## Sus scrofa DIABLO (Direct IAP-binding protein with low pI)

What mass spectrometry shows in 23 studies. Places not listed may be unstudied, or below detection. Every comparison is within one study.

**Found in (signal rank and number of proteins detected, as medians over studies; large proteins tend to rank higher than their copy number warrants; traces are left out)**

- pituitary gland [no. 900 of 6400 (1 study)]
- heart left ventricle [no. 560 of 2400 (2 studies, 510 to 600)]
- ileum [no. 710 of 3300 (1 study)]
- duodenum [no. 760 of 3500 (1 study)]
- jejunum [no. 760 of 3500 (1 study)]
- pancreatic ductal organoids [no. 1300 of 8300 (1 study)]
- distal colon [no. 910 of 3200 (1 study)]
- liver [no. 1300 of 5600 (1 study)]
- right atrium [no. 1300 of 5200 (1 study)]
- left ventricle [no. 1300 of 5000 (1 study)]
- cecum [no. 1100 of 3500 (1 study)]
- stomach fundus [no. 980 of 2400 (1 study)]
- left atrium [no. 1500 of 5200 (1 study)]
- right ventricle [no. 1500 of 5000 (1 study)]
- pancreas [no. 1800 of 6500 (2 studies, 1300 to 2400)]
- lung [no. 1600 of 4600 (1 study)]
- longissimus dorsi muscle [no. 1700 of 5100 (1 study)]
- endometrium [no. 1800 of 5100 (1 study)]
- fermented sausage (Sus scrofa with Lactococcus lactis) [no. 1200 of 1900 (1 study)]
- sperm [no. 1100 of 1700 (1 study)]
- heart [no. 1400 of 2400 (1 study)]
- IPEC-J2 cells (Sus scrofa with Salmonella enterica) [no. 1300 of 2100 (1 study)]
- IPEC-J2 cells [no. 1400 of 2000 (1 study)]
- skeletal muscle [no. 1800 of 3000 (1 study)]
- lung lower lobe [no. 1800 of 3200 (1 study)]
- lung upper lobe [no. 1800 of 2900 (1 study)]
- anterior pituitary cells [no. 2900 of 6400 (1 study)]
- cerebral cortex [no. 2600 of 4600 (1 study)]
- kidney [no. 2300 of 3300 (1 study)]
- lung [no. 2800 of 4200 (2 studies, 1600 to 3900)]
- caudate nucleus [no. 3200 of 5100 (1 study)]